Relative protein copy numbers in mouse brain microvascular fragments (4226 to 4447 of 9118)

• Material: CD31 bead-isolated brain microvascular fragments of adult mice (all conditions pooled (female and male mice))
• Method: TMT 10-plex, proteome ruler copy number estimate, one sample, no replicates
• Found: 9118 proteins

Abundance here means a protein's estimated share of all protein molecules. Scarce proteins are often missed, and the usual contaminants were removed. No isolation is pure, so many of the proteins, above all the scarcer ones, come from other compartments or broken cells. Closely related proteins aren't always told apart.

• Rhophilin-2 (Rhpn2)  13 ppm, known location: cytoplasm and perinuclear region
• Myosin light chain 6B (Myl6b)  13 ppm
• Tyrosine-protein phosphatase non-receptor type 23 (Ptpn23)  13 ppm, known location: nucleus and cytoplasm
• Vam6/Vps39-like protein (Vps39)  13 ppm, known location: cytoplasm and lysosome
• Geranylgeranyl pyrophosphate synthase (Ggps1)  13 ppm, known location: cytoplasm and perinuclear region
• Protein mono-ADP-ribosyltransferase PARP12 (Parp12)  13 ppm, known location: nucleus and Golgi
• Protein phosphatase 1 regulatory subunit 12B (Ppp1r12b)  13 ppm, known location: cytoplasm and cytoskeleton
• 5'-AMP-activated protein kinase subunit gamma-2 (Prkag2)  13 ppm
• Ribosomal oxygenase 2 (Riox2)  13 ppm, known location: nucleus and nucleolus
• Tubulin alpha-1C chain (Tuba1c)  13 ppm, known location: cytoplasm and cytoskeleton
• protein tyrosine phosphatase, receptor type, G (PTPRG)  13 ppm
• Serine/threonine-protein phosphatase 2A catalytic subunit beta isoform (Ppp2cb)  13 ppm, known location: cytoplasm and nucleus
• Methionine aminopeptidase 1 (Metap1)  13 ppm, known location: cytoplasm
• Tetratricopeptide repeat protein 39B (Ttc39b)  13 ppm
• Gamma-tubulin complex component 3 (Tubgcp3)  13 ppm, known location: cytoplasm and cytoskeleton
• glutamyl-tRNA(Gln) amidotransferase, subunit B (Gatb)  13 ppm
• nitric oxide synthase 1, neuronal (Nos1)  13 ppm
• Mitochondrial antiviral-signaling protein (Mavs)  13 ppm, known location: mitochondrion and peroxisome
• Mannose-1-phosphate guanylyltransferase regulatory subunit alpha (Gmppa)  13 ppm, known location: cytoplasm
• presenilin associated, rhomboid-like (Parl)  13 ppm
• Mitochondrial ubiquitin ligase activator of NFKB 1 (Mul1)  13 ppm, known location: mitochondrion and peroxisome
• Methionine--tRNA ligase, cytoplasmic (Mars1)  13 ppm, known location: cytoplasm and cytosol
• Leucine rich adaptor protein 1 (Lurap1)  13 ppm, known location: cytoplasm
• reticulon 1 (Rtn1)  13 ppm
• DNA methyltransferase 1-associated protein 1 (Dmap1)  13 ppm, known location: nucleus and cytoplasm
• Aladin (Aaas)  13 ppm, known location: nucleus and nuclear pore complex
• Monoacylglycerol lipase ABHD2 (Abhd2)  13 ppm, known location: cell membrane and cytoplasmic vesicle
• CDC42 effector protein (Rho GTPase binding) 1 (Cdc42ep1)  13 ppm
• UPF0688 protein C1orf174 homolog (A430005L14Rik)  13 ppm, known location: nucleus
• ralA binding protein 1 (Ralbp1)  13 ppm
• Xyloside xylosyltransferase 1 (Xxylt1)  13 ppm, known location: endoplasmic reticulum
• E3 ubiquitin-protein ligase AMFR (Amfr)  13 ppm, known location: endoplasmic reticulum
• general transcription factor IIIC, polypeptide 6, alpha (Gtf3c6)  13 ppm
• ATP-dependent RNA helicase DHX29 (Dhx29)  13 ppm, known location: cytoplasm
• Serine/threonine-protein phosphatase 2A 55 kDa regulatory subunit B delta isoform (Ppp2r2d)  13 ppm, known location: cytoplasm
• membrane associated guanylate kinase, WW and PDZ domain containing 3 (Magi3)  13 ppm
• Transcription factor SOX-17 (Sox17)  13 ppm, known location: nucleus
• Phosphatidylinositol 4,5-bisphosphate 3-kinase catalytic subunit beta isoform (Pik3cb)  13 ppm, known location: cytoplasm and nucleus
• Splicing factor 3B subunit 5 (Sf3b5)  13 ppm, known location: nucleus
• filamin A interacting protein 1-like (Filip1l)  13 ppm
• purinergic receptor P2X, ligand-gated ion channel 4 (P2rx4)  13 ppm
• Vacuolar ATPase assembly protein VMA12 (Vma12)  13 ppm, known location: cytoplasmic vesicle and copi-coated vesicle membrane
• CD63 antigen (Cd63)  13 ppm
• Transmembrane protein 47 (Tmem47)  13 ppm, known location: membrane and cell junction
• Splicing regulator ARVCF (Arvcf)  13 ppm, known location: cell junction and adherens junction
• Ankyrin repeat domain-containing protein 46 (Ankrd46)  13 ppm, known location: membrane
• Regulator of MON1-CCZ1 complex (Rmc1)  13 ppm, known location: lysosome and late endosome membrane
• TBC1 domain family member 10B (Tbc1d10b)  13 ppm, known location: cytoplasm
• Biotin--protein ligase (Hlcs)  13 ppm, known location: cytoplasm and mitochondrion
• mitochondrial ribosomal protein L58 (Mrpl58)  13 ppm
• dystrobrevin, beta (Dtnb)  13 ppm
• Calcium/calmodulin-dependent protein kinase type 1D (Camk1d)  13 ppm, known location: cytoplasm and nucleus
• OTU domain-containing protein 7B (Otud7b)  13 ppm, known location: cytoplasm and nucleus
• Reversion-inducing cysteine-rich protein with Kazal motifs (Reck)  13 ppm, known location: cell membrane
• Chronophin (Pdxp)  13 ppm, known location: cytoplasm and cytosol
• Guanine nucleotide-binding protein subunit beta-4 (Gnb4)  13 ppm
• CD83 antigen (Cd83)  13 ppm, known location: membrane
• Mothers against decapentaplegic homolog 3 (Smad3)  13 ppm, known location: cytoplasm and nucleus
• Ubiquitin carboxyl-terminal hydrolase 53 (Usp53)  13 ppm, known location: cell junction and tight junction
• AT rich interactive domain 1B (SWI-like) (Arid1b)  13 ppm
• NHL repeat-containing protein 3 (Nhlrc3)  13 ppm
• Phospholipase A and acyltransferase 3 (Plaat3)  13 ppm, known location: cell membrane and cytoplasm
• TLC domain-containing protein 1 (Tlcd1)  13 ppm, known location: cell membrane
• X-linked myotubular myopathy gene 1 (Mtm1)  13 ppm
• Kelch-like protein 9 (Klhl9)  13 ppm
• DNA/RNA-binding protein KIN17 (Kin)  13 ppm, known location: nucleus and cytoplasm
• PHD finger protein 14 (Phf14)  13 ppm, known location: nucleus and chromosome
• Diacylglycerol kinase beta (Dgkb)  13 ppm, known location: postsynaptic cell membrane and cell membrane
• plasmalemma vesicle associated protein (Plvap)  13 ppm
• Survival of motor neuron-related-splicing factor 30 (Smndc1)  13 ppm, known location: nucleus and cajal body
• Transmembrane protein 41A (Tmem41a)  13 ppm, known location: membrane
• V-type proton ATPase subunit S1 (Atp6ap1)  13 ppm, known location: endoplasmic reticulum and cytoplasmic vesicle
• 3-keto-steroid reductase/17-beta-hydroxysteroid dehydrogenase 7 (Hsd17b7)  13 ppm, known location: endoplasmic reticulum
• Elongin-A (Eloa)  13 ppm, known location: nucleus
• RNA-binding motif, single-stranded-interacting protein 2 (Rbms2)  13 ppm, known location: nucleus
• coenzyme Q8A (Coq8a)  13 ppm
• sterile alpha motif domain containing 9-like (Samd9l)  13 ppm
• Transcription factor PU.1 (Spi1)  13 ppm, known location: nucleus
• Plastin-1 (Pls1)  13 ppm, known location: cytoplasm and cell projection
• Breakpoint cluster region protein (Bcr)  13 ppm, known location: postsynaptic density and cell projection
• tRNA (cytosine(72)-C(5))-methyltransferase NSUN6 (Nsun6)  13 ppm, known location: cytoplasm
• phosphatidylcholine transfer protein (Pctp)  13 ppm
• family with sequence similarity 98, member C (Fam98c)  13 ppm
• Reticulon-4 (Rtn4)  13 ppm, known location: endoplasmic reticulum and cell membrane
• Calpain-7 (Capn7)  12 ppm, known location: nucleus
• Endoplasmic reticulum-Golgi intermediate compartment protein 2 (Ergic2)  12 ppm, known location: endoplasmic reticulum and Golgi
• Pleckstrin homology domain-containing family A member 2 (Plekha2)  12 ppm, known location: cytoplasm and cell membrane
• dual-specificity tyrosine-(Y)-phosphorylation regulated kinase 1a (Dyrk1a)  12 ppm
• Integrator complex subunit 9 (Ints9)  12 ppm, known location: nucleus and cytoplasm
• WD repeat domain 45 (Wdr45)  12 ppm
• exportin, tRNA (nuclear export receptor for tRNAs) (Xpot)  12 ppm
• Protein C-mannosyl-transferase DPY19L1 (Dpy19l1)  12 ppm, known location: endoplasmic reticulum
• Mitochondrial adenyl nucleotide antiporter SLC25A25 (Slc25a25)  12 ppm, known location: mitochondrion
• Mitochondrial nicotinamide adenine dinucleotide transporter SLC25A51 (Slc25a51)  12 ppm, known location: mitochondrion
• NF-kappa-B inhibitor alpha (Nfkbia)  12 ppm, known location: cytoplasm and nucleus
• tripartite motif-containing 16 (Trim16)  12 ppm
• Myotubularin-related protein 12 (Mtmr12)  12 ppm, known location: cytoplasm and sarcoplasmic reticulum
• Tuftelin-interacting protein 11 (Tfip11)  12 ppm, known location: cytoplasm and nucleus
• Peroxisomal membrane protein PEX14 (Pex14)  12 ppm, known location: peroxisome
• CDP-diacylglycerol--glycerol-3-phosphate 3-phosphatidyltransferase, mitochondrial (Pgs1)  12 ppm, known location: mitochondrion
• Large ribosomal subunit protein mL65 (Mrps30)  12 ppm, known location: mitochondrion
• protein tyrosine phosphatase, receptor type, C (Ptprc)  12 ppm
• SAFB-like transcription modulator (Sltm)  12 ppm, known location: nucleus
• guanylate binding protein 11 (Gbp11)  12 ppm
• Transmembrane protein 192 (Tmem192)  12 ppm, known location: lysosome and late endosome
• Acyl-CoA 6-desaturase (Fads2)  12 ppm, known location: endoplasmic reticulum
• Membrane-associated phosphatidylinositol transfer protein 2 (Pitpnm2)  12 ppm, known location: endomembrane system and cytoplasm
• Serine/threonine-protein kinase STK11 (Stk11)  12 ppm, known location: nucleus and cytoplasm
• Zinc finger protein ZPR1 (Zpr1)  12 ppm, known location: nucleus and cytoplasm
• calcium binding and coiled coil domain 1 (Calcoco1)  12 ppm
• Rho GTPase activating protein 9 (Arhgap9)  12 ppm
• Zinc finger CCHC domain-containing protein 24 (Zcchc24)  12 ppm
• MKI67 FHA domain-interacting nucleolar phosphoprotein (Nifk)  12 ppm, known location: nucleus and nucleolus
• ankyrin repeat and KH domain containing 1 (Ankhd1)  12 ppm
• Presenilin-1 (Psen1)  12 ppm, known location: endoplasmic reticulum and Golgi
• adenylate cyclase 9 (Adcy9)  12 ppm
• Inhibitor of growth protein 1 (Ing1)  12 ppm, known location: nucleus
• nucleoporin 98 (Nup98)  12 ppm
• Caspase recruitment domain-containing protein 10 (Card10)  12 ppm
• F-box/LRR-repeat protein 20 (Fbxl20)  12 ppm, known location: cytoplasm
• Acyl-CoA:lysophosphatidylglycerol acyltransferase 1 (Lpgat1)  12 ppm, known location: endoplasmic reticulum
• Carboxypeptidase D (Cpd)  12 ppm, known location: cell membrane
• chloride channel, nucleotide-sensitive, 1A (Clns1a)  12 ppm
• exocyst complex component 6 (Exoc6)  12 ppm
• CCR4-NOT transcription complex subunit 3 (Cnot3)  12 ppm, known location: nucleus and cytoplasm
• vav 1 oncogene (Vav1)  12 ppm
• Sphingosine 1-phosphate receptor 3 (S1pr3)  12 ppm, known location: cell membrane
• discs large MAGUK scaffold protein 4 (Dlg4)  12 ppm
• NXPE family member 4 (Nxpe4)  12 ppm, known location: secreted
• GATA zinc finger domain containing 2B (Gatad2b)  12 ppm
• ATPase, Ca++ transporting, plasma membrane 4 (Atp2b4)  12 ppm
• Geranylgeranyl transferase type-2 subunit alpha (Rabggta)  12 ppm
• 2-hydroxyacyl-CoA lyase 1 (Hacl1)  12 ppm
• High affinity cAMP-specific and IBMX-insensitive 3',5'-cyclic phosphodiesterase 8A (Pde8a)  12 ppm
• Ephrin-B1 (Efnb1)  12 ppm, known location: cell membrane and membrane raft
• FMR1-interacting protein NUFIP2 (Nufip2)  12 ppm, known location: nucleus and cytoplasm
• Ribosomal RNA-processing protein 7 homolog A (Rrp7a)  12 ppm, known location: nucleus and nucleolus
• Disintegrin and metalloproteinase domain-containing protein 15 (Adam15)  12 ppm, known location: endomembrane system and cell junction
• WW domain-binding protein 4 (Wbp4)  12 ppm, known location: nucleus
• paralemmin A kinase anchor protein (Pakap)  12 ppm
• ubiquitin specific peptidase 46 (Usp46)  12 ppm
• mitogen-activated protein kinase kinase kinase kinase 5 (Map4k5)  12 ppm
• Protein CASC3 (Casc3)  12 ppm, known location: cytoplasm and perinuclear region
• Solute carrier family 12 member 5 (Slc12a5)  12 ppm, known location: cell membrane and cell projection
• Kinesin-like protein KIF1C (Kif1c)  12 ppm, known location: cytoplasm and cytoskeleton
• stromal interaction molecule 1 (Stim1)  12 ppm
• methyltransferase like 26 (Mettl26)  12 ppm
• Mitogen-activated protein kinase 11 (Mapk11)  12 ppm, known location: cytoplasm and nucleus
• NADPH-dependent 3-demethoxyubiquinone 3-hydroxylase, mitochondrial (Coq7)  12 ppm, known location: mitochondrion
• ARL14 effector protein (Arl14ep)  12 ppm, known location: cytoplasm
• N6-Methyl-AMP deaminase (Mapda)  12 ppm
• Golgin subfamily A member 5 (Golga5)  12 ppm, known location: Golgi
• N-acetyltaurine hydrolase (Pter)  12 ppm, known location: cytoplasm and cytosol
• WD repeat-containing protein 54 (Wdr54)  12 ppm, known location: vesicle and cytoplasm
• a disintegrin and metallopeptidase domain 9 (meltrin gamma) (Adam9)  12 ppm
• Large ribosomal subunit protein mL51 (Mrpl51)  12 ppm, known location: mitochondrion
• General transcription factor IIE subunit 1 (Gtf2e1)  12 ppm, known location: nucleus
• Tropomodulin-1 (Tmod1)  12 ppm, known location: cytoplasm and cytoskeleton
• catenin (cadherin associated protein), delta 2 (Ctnnd2)  12 ppm
• protein arginine N-methyltransferase 5 (Prmt5)  12 ppm
• COMM domain-containing protein 1 (Commd1)  12 ppm, known location: nucleus and cytoplasm
• Casitas B-lineage lymphoma (Cbl)  12 ppm
• Dimethyladenosine transferase (Dimt1)  12 ppm, known location: nucleus and nucleoplasm
• MAP7 domain containing 1 (Map7d1)  12 ppm
• Regulator of nonsense transcripts 2 (Upf2)  12 ppm, known location: cytoplasm and perinuclear region
• Ubiquitin carboxyl-terminal hydrolase 38 (Usp38)  12 ppm, known location: cytoplasm and nucleus
• Plasma alpha-L-fucosidase (Fuca2)  12 ppm, known location: secreted
• zinc finger, MYND-type containing 8 (Zmynd8)  12 ppm
• Mitochondrial import receptor subunit TOM22 homolog (Tomm22)  12 ppm, known location: mitochondrion
• Nucleoporin p58/p45 (Nup58)  12 ppm, known location: nucleus and nuclear pore complex
• Glypican-4 (Gpc4)  12 ppm, known location: cell membrane and secreted
• spectrin repeat containing, nuclear envelope 2 (Syne2)  12 ppm
• NAD(P)H pyrophosphatase NUDT13, mitochondrial (Nudt13)  12 ppm, known location: mitochondrion
• Glycogen phosphorylase, liver form (Pygl)  12 ppm, known location: cytoplasm and cytosol
• F-box/SPRY domain-containing protein 1 (Fbxo45)  12 ppm, known location: secreted and postsynaptic cell membrane
• Cytosolic iron-sulfur assembly component 2A (Ciao2a)  12 ppm, known location: cytoplasm
• cysteine and histidine rich 1 (Cyhr1)  12 ppm
• Putative phospholipase B-like 2 (Plbd2)  12 ppm, known location: lysosome
• UPF0696 protein C11orf68 homolog (Bles03)  12 ppm
• telomeric repeat binding factor 2 (Terf2)  12 ppm
• Acyl-coenzyme A thioesterase 1 (Acot1)  12 ppm, known location: cytoplasm and cytosol
• Phosphatidylserine synthase 2 (Ptdss2)  12 ppm, known location: endoplasmic reticulum and membrane
• CD180 antigen (Cd180)  12 ppm, known location: cell membrane
• Transcription elongation factor 1 homolog (Elof1)  12 ppm, known location: nucleus and chromosome
• CD47 antigen (Rh-related antigen, integrin-associated signal transducer) (Cd47)  12 ppm
• myocardin related transcription factor B (Mrtfb)  12 ppm
• Electrogenic aspartate/glutamate antiporter SLC25A13, mitochondrial (Slc25a13)  12 ppm, known location: mitochondrion
• Membrane-bound acylglycerophosphatidylinositol O-acyltransferase MBOAT7 (Mboat7)  12 ppm, known location: endoplasmic reticulum
• IKBKB interacting protein (Ikbip)  12 ppm
• Exonuclease 3'-5' domain-containing protein 2 (Exd2)  12 ppm, known location: mitochondrion and nucleus
• Mucolipin-1 (Mcoln1)  12 ppm, known location: late endosome membrane and lysosome
• Protein O-GlcNAcase (Oga)  12 ppm, known location: cytoplasm and nucleus
• Conserved oligomeric Golgi complex subunit 8 (Cog8)  12 ppm, known location: Golgi
• Long-chain-fatty-acid--CoA ligase 4 (Acsl4)  12 ppm, known location: mitochondrion and peroxisome
• Chromobox protein homolog 7 (Cbx7)  12 ppm, known location: nucleus and chromosome
• Symplekin (Sympk)  12 ppm, known location: cytoplasm and cytoskeleton
• TNF receptor-associated factor 7 (Traf7)  12 ppm
• Ribonucleoprotein PTB-binding 1 (Raver1)  12 ppm, known location: nucleus and cytoplasm
• Chromosome alignment-maintaining phosphoprotein 1 (Champ1)  12 ppm, known location: nucleus and chromosome
• Divergent protein kinase domain 2B (Dipk2b)  12 ppm, known location: secreted
• Caspase recruitment domain-containing protein 19 (Card19)  12 ppm, known location: endoplasmic reticulum and mitochondrion
• E3 ubiquitin-protein ligase TRIM47 (Trim47)  12 ppm, known location: cytoplasm and nucleus
• G-protein coupled receptor-associated protein LMBRD2 (Lmbrd2)  12 ppm, known location: cell membrane
• Ubiquitin carboxyl-terminal hydrolase 11 (Usp11)  12 ppm, known location: nucleus and cytoplasm
• Protein eva-1 homolog B (Eva1b)  12 ppm, known location: membrane
• Cytosolic arginine sensor for mTORC1 subunit 1 (Castor1)  12 ppm, known location: cytoplasm and cytosol
• LPS-responsive beige-like anchor (Lrba)  12 ppm
• phosphatidylinositol-4-phosphate 3-kinase catalytic subunit type 2 alpha (Pik3c2a)  12 ppm
• WD repeat domain 70 (Wdr70)  12 ppm
• XIAP-associated factor 1 (Xaf1)  12 ppm, known location: cytoplasm and nucleus
• UBX domain-containing protein 2A (Ubxn2a)  12 ppm, known location: Golgi and endoplasmic reticulum
• excision repair cross-complementing rodent repair deficiency, complementation group 5 (Ercc5)  12 ppm
• Interferon regulatory factor 6 (Irf6)  12 ppm, known location: nucleus and cytoplasm
• HEAT repeat containing 1 (Heatr1)  12 ppm
• Elongation factor-like GTPase 1 (Efl1)  12 ppm
• N(alpha)-acetyltransferase 10, NatA catalytic subunit (Naa10)  12 ppm
• Scavenger receptor class F member 1 (Scarf1)  12 ppm, known location: membrane
• NAD kinase 2, mitochondrial (Nadk2)  12 ppm
• solute carrier family 35, member A4 (Slc35a4)  12 ppm
• Protein cereblon (Crbn)  12 ppm, known location: cytoplasm and nucleus
• inhibitor of growth family, member 3 (Ing3)  12 ppm
• GATOR2 complex protein MIOS (Mios)  12 ppm, known location: lysosome